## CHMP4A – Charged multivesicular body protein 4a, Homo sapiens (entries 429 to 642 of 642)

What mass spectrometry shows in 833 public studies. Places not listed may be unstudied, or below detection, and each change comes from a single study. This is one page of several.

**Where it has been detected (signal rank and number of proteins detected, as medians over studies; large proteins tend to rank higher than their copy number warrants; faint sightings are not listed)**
- SeAx cells  #2400 of 3500 (1 study)
- LNCaP cells  #3200 of 6300 (3 studies, 3100 to 4000)
- ileum  #2400 of 3500 (1 study)
- keratinocytes  #2700 of 4200 (3 studies, 2400 to 2800)
- dermal fibroblasts  #3200 of 5800 (6 studies, 2100 to 4100)
- SCC13 cells  #2700 of 4400 (1 study)
- SIG-M5 cells  #3200 of 5800 (1 study)
- VCaP cells  #3300 of 6300 (2 studies, 2300 to 4300)
- liver  #3000 of 5100 (10 studies, middle half 2800 to 3400)
- blood neutrophils  #2600 of 4000 (4 studies, 2000 to 2700)
- cultured breast cell line  #3500 of 6900 (1 study)
- HaCaT cells (Homo sapiens with Human alphaherpesvirus 1)  #3200 of 5800 (1 study)
- H4 cells  #3000 of 5100 (1 study)
- MDA-MB-468 cells  #3400 of 6700 (3 studies, 1800 to 4500)
- right atrium  #3000 of 5200 (1 study)
- HCCLM3 cells  #3200 of 5800 (1 study)
- pelvis  #3100 of 5400 (1 study)
- U-87 MG cells  #3600 of 7400 (3 studies, 360 to 5200)
- SUM159PT cells  #3200 of 5600 (5 studies, 2400 to 4000)
- KBM-7 cells  #3700 of 7500 (1 study)
- PL-21 cells  #3200 of 5700 (1 study)
- LPS141 cells  #3500 of 6600 (1 study)
- CD34+ bone marrow cells  #2700 of 4100 (1 study)
- aortic valve  #2700 of 3800 (1 study)
- SNU-C5 cells (Homo sapiens with Escherichia coli)  #4100 of 9100 (1 study)
- transplanted colon organoids  #2900 of 4700 (1 study)
- brain organoids (Homo sapiens with Oropouche virus)  #3100 of 5200 (1 study)
- EOL-1 cells  #3300 of 5900 (1 study)
- MEG-01 cells  #3700 of 7300 (2 studies, 3400 to 4000)
- HT-1080 cells  #3500 of 6600 (2 studies, 2900 to 4200)
- OKF6/TERT1 cells  #2800 of 4100 (1 study)
- ES-2 cells  #3000 of 4800 (1 study)
- GSC456 glioblastoma stem cells  #3600 of 7000 (1 study)
- MM6 cells  #3300 of 5900 (1 study)
- cancer-associated fibroblasts  #3600 of 6700 (2 studies, 3200 to 4000)
- AC16 cells  #3500 of 6500 (2 studies, 3100 to 3900)
- DU145 cells  #3400 of 6200 (2 studies, 2800 to 4100)
- A1847 cells  #2900 of 4400 (1 study)
- KG-1a cells  #3400 of 6000 (1 study)
- lung tumor  #3400 of 5900 (2 studies, 3100 to 3600)
- KM12L4a cells  #3300 of 5600 (1 study)
- urinary bladder  #3000 of 4600 (1 study)
- renal proximal tubular epithelial cells  #3800 of 7500 (1 study)
- substantia nigra  #3100 of 5000 (2 studies, 3000 to 3300)
- renal proximal tubular epithelial cells (Homo sapiens with BK polyomavirus)  #3800 of 7500 (1 study)
- Panc 10.05 cells  #3300 of 5500 (1 study)
- SNU-C5 cells  #4000 of 8000 (1 study)
- interventricular septum  #3300 of 5400 (1 study)
- BE(2)-C cells  #3800 of 7400 (1 study)
- 1BR3-hTERT cells  #3800 of 7400 (1 study)
- MDA-MB-231-LM2 cells  #3300 of 5600 (1 study)
- SK-MEL-239 cells  #3100 of 4700 (1 study)
- GAMG cells  #3700 of 7000 (2 studies, 2900 to 4600)
- iPSC-derived neuronal cells  #3900 of 7600 (1 study)
- HFFF2 cells (Homo sapiens with Human betaherpesvirus 5)  #3700 of 6800 (1 study)
- DKFZ-BT40 cells  #3400 of 5600 (1 study)
- midbrain organoids  #3600 of 6300 (1 study)
- NB1 cells  #4200 of 8300 (2 studies, 3800 to 4500)
- HFF-1 cells (Homo sapiens with Human betaherpesvirus 5)  #3300 of 5100 (1 study)
- pancreatic neuroendocrine neoplasm  #3800 of 7000 (1 study)
- iPSC-derived cardiomyocyte differentiation culture  #3000 of 4400 (1 study)
- ML-2 cells  #3500 of 5800 (1 study)
- NB4 cells  #3600 of 6000 (1 study)
- urothelial cells (Homo sapiens with BK polyomavirus)  #4000 of 7500 (1 study)
- KG-1 cells  #3600 of 6000 (1 study)
- myocardium  #3600 of 6000 (1 study)
- iPSC-derived astrocytes  #3600 of 6100 (2 studies, 3200 to 4000)
- urothelial cells  #4100 of 7500 (1 study)
- intestinal organoid monolayers (Homo sapiens with microbial community)  #3700 of 6300 (1 study)
- iPSC-derived cardiomyocytes  #4300 of 8500 (2 studies, 3500 to 5200)
- low-grade serous ovarian carcinoma cell lines  #3500 of 5500 (1 study)
- kidney tubules  #3300 of 5000 (1 study)
- A549 cells (Homo sapiens with Human adenovirus C serotype 5)  #3600 of 5600 (1 study)
- SK-MEL-2 cells  #3900 of 6600 (1 study)
- medulloblastoma  #4200 of 7700 (2 studies, 3800 to 4600)
- UT-7 cells  #3700 of 5900 (1 study)
- brain  #3900 of 6300 (1 study)
- cultured cancer cells  #4400 of 8300 (1 study)
- germinal vesicle oocytes  #3900 of 6000 (1 study)
- HUVEC-CS cells  #3900 of 5900 (1 study)
- Flp-In T-REx 293 cells  #4600 of 8300 (1 study)
- pancreatic stroma  #3700 of 5300 (1 study)
- pericytes  #4100 of 6500 (1 study)
- SET-2 cells  #3900 of 5900 (1 study)
- HFFF-TERT fibroblasts (Homo sapiens with Human betaherpesvirus 5)  #4500 of 7800 (1 study)
- astrocytes (Homo sapiens with Severe acute respiratory syndrome coronavirus 2)  #3800 of 5600 (1 study)
- medulloblastoma tumor  #4700 of 8300 (1 study)
- DKFZ-BT66 cells  #3900 of 5700 (1 study)
- hippocampal graft (Homo sapiens with Mus musculus)  #4500 of 7600 (1 study)
- ME-1 cells  #4000 of 5800 (1 study)
- BJ-5ta cells  #4200 of 6400 (1 study)
- SaOS-2 cells  #4400 of 7000 (1 study)
- OV81.2 cells  #4500 of 7200 (1 study)
- liver sinusoidal endothelial cells  #4400 of 6800 (1 study)
- enteroids  #4400 of 6300 (1 study)
- SW1463 cells  #5200 of 8600 (1 study)
- iPSC-derived neurons  #4700 of 6900 (3 studies, 3200 to 5600)
- PSN1 cells  #5300 of 8900 (1 study)
- placenta barrier model  #4800 of 7000 (1 study)
- prostate cancer organoids  #4800 of 7100 (1 study)
- NCI-H1568 cells  #4900 of 7200 (1 study)
- MEL202 R625G-DEG cells  #5200 of 7900 (1 study)
- SU.86.86 cells  #5200 of 7900 (1 study)
- D283 Med cells  #5800 of 9600 (1 study)

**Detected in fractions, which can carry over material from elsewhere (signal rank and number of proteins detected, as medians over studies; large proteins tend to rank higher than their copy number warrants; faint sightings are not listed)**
- HUVEC, extracellular vesicles (Homo sapiens with Zika virus)  #71 of 660 (1 study)
- Huh7 cells, polysomes (Homo sapiens with Dengue virus)  #130 of 880 (1 study)
- Huh7 cells, polysomes (Homo sapiens with Poliovirus)  #190 of 990 (1 study)
- C91/PL cells, virions (Homo sapiens with Human T-lymphotropic virus 1)  #290 of 2100 (1 study)
- HIPEC cells, extracellular vesicles  #320 of 2200 (1 study)
- HIPEC cells, extracellular vesicles (Homo sapiens with Human betaherpesvirus 5)  #360 of 2300 (1 study)
- THP-1 macrophages, lipid droplets  #320 of 1600 (1 study)
- K562 cells, lysosomal insoluble fraction  #490 of 3600 (1 study)
- virions (Zaire ebolavirus with Homo sapiens)  #540 of 3300 (1 study)
- OMM2.5 cells, extracellular vesicles  #390 of 1600 (1 study)
- MCF-7 cells, extracellular vesicles  #450 of 2100 (1 study)
- MCF10A cells, extracellular vesicles  #390 of 1500 (2 studies, 190 to 590)
- seminal plasma, extracellular vesicles  #500 of 2200 (1 study)
- Jurkat cells, extracellular vesicles  #740 of 4600 (1 study)
- SU-DHL-5 cells, chromatin  #690 of 3400 (1 study)
- LAPC-4 cells, extracellular vesicles  #970 of 5600 (1 study)
- NCI-H358 tumoroids, extracellular matrix extract  #660 of 2500 (1 study)
- amniotic fluid, extracellular vesicles  #670 of 2600 (2 studies, 540 to 800)
- neuroblastoma xenograft, plasma membrane  #900 of 4400 (1 study)
- hippocampus, lysis buffer extract  #1100 of 4300 (1 study)

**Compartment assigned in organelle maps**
- cytosol  U2OS cells, Flp-In 293 cells, HEK293 cells, THP-1 cells, iPSC-CMs, A549 cells

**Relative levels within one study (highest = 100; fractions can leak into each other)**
- haematopoietic and lymphoid cancer cell lines 100, large intestine cancer cell lines 47, stomach cancer cell lines 41, breast cancer cell lines 40, down to central nervous system cancer cell lines 21
- MCF7 cells 100, SK-BR-3 cells 99, LCC2 cells 88, HCC1187 cells 73, down to HCC70 cells 52
- MCF7 cells 100, HCC1143 cells 76, CAL-51 cells 63, HCC1419 cells 55, down to MDA-MB-157 cells 42
- HCC1937 cells 100, SUM185PE cells 70, MDA-MB-453 cells 61, MDA-MB-468 cells 54, down to HCC1599 cells 25
- SD-1 cells 100, OCI-AML5 cells 82, MM1 cells 73, RS4;11 cells 60, down to SKM-1 cells 15
- COR-L24 cells 100, TT cells 93, SU.86.86 cells 17, KYSE-270 cells 3
- Jurkat cells 100, SK-N-AS cells 64, HEK293T cells 59, CAL-33 cells 35
- vertebra 100, skull 76, pelvis 44
- HepG2 cells 100, SNU-387 cells 90, Hep3B cells 78, HLF cells 61, down to PLC/PRF/5 cells 1
- NCI-H2030 cells 100, MCF7 cells 96, Jurkat cells 95, K562 cells 76, down to SK-MEL-2 cells 22
- MIA PaCa-2 cells 100, PANC-1 cells 62, AsPC-1 cells 46, SW1990 cells 33, down to Panc 10.05 cells 23
- NCI-H1437 cells culture medium 100, NCI-H23 cells culture medium 89, NCI-H1975 cells culture medium 49
- JHOC-5 cells 100, IGROV1 cells 85, A2780 cells 76, NIH:OVCAR-3 cells 74, down to ES-2 cells 44
- fractions of neural stem cells: cytosol 100, whole 91, nucleus 45

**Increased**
- human 22Rv1 prostate cancer cells vs human RWPE-1 benign prostate epithelial cells | 22Rv1 prostate cancer cells vs benign RWPE-1 cells, both in MEM | 1.7x (n=3)
- human A549 cells | PR8 virus with NS1 F103/M106 infection vs mock | 2x (n=6)
- extracellular vesicles isolated from human amniotic fluid | term vs second trimester gestation | 2.2x (n=6)
- primary human brain astrocytes cultured from healthy cortical tissue | SARS-CoV-2 infection vs mock | 1.5x (n=3)
- large extracellular vesicles isolated from blood plasma of healthy adults | 7 days storage vs immediate processing, citrate tube | 110x (n=3)
- human Calu-3 cells | SARS-CoV-2 infection (24 h) vs mock | 1.3x (n=3)
- primary chronic lymphocytic leukemia B cells from peripheral blood of patients, cultured ex vivo | 48 h after BCR stimulation vs before stimulation | 1.9x (n=6)
- primary chronic lymphocytic leukemia B cells from peripheral blood of patients, cultured ex vivo | 96 h after BCR stimulation vs before stimulation | 2.2x (n=6)
- cultured human cells | STM METTL3 inhibitor vs DMSO | 1.5x (n=4)
- normal human dermal fibroblasts cultured in vitro | conversion into adipocyte-like cells vs non-converted fibroblasts | 3x (n=6)
- microdissected parenchymal regions of pancreas from pancreatic ductal adenocarcinoma patients | neoplastic parenchyma vs histologically healthy acinar parenchyma | 2x (n=9)
- human HEK293T cells | chronic heat stress 39 °C for 4 days vs 37 °C, Hsp90α knockout | 2.3x (n=3)
- extracellular vesicles from human HEK-293T cells | TSPAN3 overexpression vs CD63 overexpression | 1.8x (n=3)
- secreted proteins in serum-free conditioned medium of human HS-5 bone marrow stromal cells | LYN knockout vs wild type | quantified only in LYN KO (n=3)
- proliferative early-passage human IMR90 lung fibroblasts | Inflachromene (5 days) vs untreated | 1.6x (n=3)
- exosomes from human K562 chronic myeloid leukemia cells | imatinib-resistant K562IR vs imatinib-sensitive K562 | 4.7x (n=5)
- lysosomes isolated by Lyso-IP from human K562 CRISPRi cells (total lysosomal extract) | MYLIP knockdown vs non-targeting control | 2x (n=3)
- lysosomes isolated by Lyso-IP from human K562 CRISPRi cells (total lysosomal extract) | ATP6V1E1 knockdown vs non-targeting control | 1.7x (n=3)
- RIPA-soluble protein fraction of human liver tissue | severe alcohol-related hepatitis vs healthy liver | 1.5x (n=11)
- human MCF-7 breast cancer cells | FGF2 (24 h) vs control | 1.6x (n=3)
- human MCF7 breast cancer cells | long-term estrogen-deprived (LTED) vs parental, both serum-starved and unstimulated | 1.6x (n=3)
- human MCF7 breast cancer cells | long-term estrogen-deprived (LTED) cells in their own estrogen-free medium vs parental cells in normal medium | 1.5x (n=3)
- human PC3 prostate cancer cells vs human RWPE-1 benign prostate epithelial cells | PC3 prostate cancer cells vs benign RWPE-1 cells, both in MEM | 1.7x (n=3)
- tissue-engineered human veins | reconditioning with whole blood vs decellularized | 2.9x (n=15)

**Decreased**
- human A549 cells | NS1 G184R vs NS1 G184 virus (F103/M106 background) | 1.7x (n=6)
- human ALL-SIL T-cell acute lymphoblastic leukemia cells | triciribine (6 h) vs DMSO (6 h) | 1.3x (n=4)
- human C3A hepatocellular carcinoma cells | 3D culture vs 2D culture | 1.8x (n=3)
- human DLD-1 colorectal cancer cells | WEHI-092 (10 µM, 6 h) vs DMSO | 1.7x (n=5)
- human DLD-1 colorectal adenocarcinoma cells | WEHI-092 (6 h) vs DMSO | 1.7x (n=5)
- human HEK293T cells | MG132 vs DMSO in complete medium | 1.6x (n=4)
- human HEK293T cells | MG132 vs DMSO in cysteine-free medium | 1.9x (n=4)
- immortalized human gingival keratinocyte HGEK-16 cells | HK83 Δhcp vs wild-type HK83, both with A. actinomycetemcomitans JP2 | 1.6x (n=6)
- immortalized human gingival keratinocyte HGEK-16 cells | HK83 Δtle5 Δglh vs wild-type HK83, both with A. actinomycetemcomitans JP2 | 1.6x (n=6)
- human iPSC-derived cells carrying doxycycline-inducible NGN2, cultured feeder-free | day 7 of neuronal induction vs undifferentiated iPSCs | 2.5x (n=3)
- human iPSC-derived cells carrying doxycycline-inducible NGN2, cultured feeder-free | day 14 of neuronal induction vs undifferentiated iPSCs | 2.3x (n=3)
- small extracellular vesicles from the supernatant of human iPSC-derived astrocytes | JC polyomavirus infection (day 14) vs mock infection | 1.6x (n=4)
- small extracellular vesicles from the supernatant of human iPSC-derived astrocytes | JC polyomavirus infection (day 21) vs mock infection | 1.7x (n=4)
- small extracellular vesicles from the supernatant of human iPSC-derived astrocytes | JC polyomavirus infection (day 28) vs mock infection | 1.8x (n=4)
- human KOLF2.1J iPSCs differentiated into neurons in culture | day 7 of neuronal differentiation vs undifferentiated iPSCs | 2.3x (n=5)
- human KOLF2.1J iPSCs differentiated into neurons in culture | day 10 of neuronal differentiation vs undifferentiated iPSCs | 2.5x (n=5)
- human KOLF2.1J iPSCs differentiated into neurons in culture | day 14 of neuronal differentiation vs undifferentiated iPSCs | 3.5x (n=5)
- human KOLF2.1J iPSCs differentiated into neurons in culture | day 21 of neuronal differentiation vs undifferentiated iPSCs | 2.8x (n=5)
- human KOLF2.1J iPSCs differentiated into neurons in culture | day 28 of neuronal differentiation vs undifferentiated iPSCs | 3.9x (n=5)
- human jejunal enteroids derived from adult stem cells | apical-out suspension culture vs Matrigel culture, both in differentiation medium for 6 days | 1.5x (n=4)
- human LUHMES cells differentiated towards neurons in culture | day 15 of differentiation vs day 0, wild type | 1.6x (n=3)
- human MDA-MB-231 breast cancer cells vs human MCF-10A breast epithelial cells | MDA-MB-231 triple-negative breast cancer cells vs non-tumorigenic MCF-10A cells | 1.9x (n=9)
- human MOLM-14 acute myeloid leukemia cells | 100 nM crenolanib vs DMSO control | 1.6x (n=3)
- human MOLM-14 acute myeloid leukemia cells | crenolanib plus HPI-1 combination vs DMSO control | 1.3x (n=3)
- extracellular vesicles secreted by human MOLM-14 acute myeloid leukemia cells | 100 nM crenolanib vs DMSO control | 1.4x (n=3)
- extracellular vesicles secreted by human MOLM-14 acute myeloid leukemia cells | 10 nM crenolanib plus 50 nM HPI-1 vs DMSO control | 1.4x (n=3)
- bioprinted 3D vascularized placenta barrier tissue models made from primary human trophoblasts and stroma cells | late-stage vs early-stage model | 6.1x (n=3)
- human PSN1 pancreatic cancer cells | JNJ-64619178 plus indisulam (96 h) vs DMSO | 1.5x (n=8)
- human ReNcell neural stem cells differentiated into neurons | day 8 vs day 0 of neuronal induction, 3D culture | 1.4x (n=2)
- human ReNcell neural stem cells differentiated into neurons | day 18 vs day 0 of neuronal induction, 3D culture | 1.4x (n=2)
- human RPE1 cells arrested in G1 with palbociclib | palbociclib alone (enlarged) vs palbociclib plus Torin1 for 6 days | 1.4x (n=3)
- human SKOV3 ovarian cancer cells | PIK3R2 siRNA vs nonspecific siRNA | 1.6x (n=3)
- formalin-fixed paraffin-embedded soft tissue sarcoma tumours from patients | leiomyosarcoma vs undifferentiated pleomorphic sarcoma | 2.4x (n=10)
- formalin-fixed paraffin-embedded soft tissue sarcoma tumours from patients | synovial sarcoma vs undifferentiated pleomorphic sarcoma | 2.5x (n=8)
- human THP-1 cells | Semliki Forest virus infection vs mock | 1.9x (n=4)
- human U937 promonocytic cells | DON plus prostratin vs untreated | 1.3x (n=3)

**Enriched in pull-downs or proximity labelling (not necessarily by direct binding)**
- acyl-biotin exchange streptavidin pull-downs from human HEK293 cells | hydroxylamine-treated (S-palmitoylated protein enrichment) vs no hydroxylamine control | quantified only in hydroxylamine (n=4)
- Virotrap particle anti-FLAG pull-downs from human HEK293T cells | UBXN6 full-length pull-down vs eDHFR control | 2.2x (n=3)
- Virotrap particle anti-FLAG pull-downs from human HEK293T cells | PXN N-terminal proteoform pull-down vs eDHFR control | 2.6x (n=3)
- immunoprecipitates from human MV4-11 acute myeloid leukemia cells | anti-USP15 IP vs IgG IP, both after mitomycin C | 16x (n=3)

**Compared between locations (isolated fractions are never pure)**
- Homo sapiens CD4+ T cells | nucleus vs cytosol, resting cells | 3.1x lower (n=3)
- Homo sapiens CD4+ T cells | membrane/organelle fraction vs cytosol, resting cells | 2.2x lower (n=3)
- Homo sapiens | foreskin fibroblasts vs H9 embryonic stem cells | 1.4x higher (n=3)
- Homo sapiens | HCT116 vs HCT15 cells, both with BSA vehicle | 1.5x lower (n=6)
- Homo sapiens | HepG2 cells vs PH5CH hepatocytes | 2.3x higher (n=3)
- human neural stem cells | nucleus vs whole cell input | 1.9x lower (n=4)
- human neural stem cells | nucleus vs cytosol | 2.2x lower (n=4)
- Homo sapiens | hSYN1::dTomato+ neurons vs SOX2::EGFP+ progenitors at day 120 | 1.4x lower (n=3)
- Homo sapiens | PC3 vs 22RV1 cells, both vehicle controls in full medium | 2x lower (n=2)
- Homo sapiens | skull vs pelvis | 1.7x higher (n=15)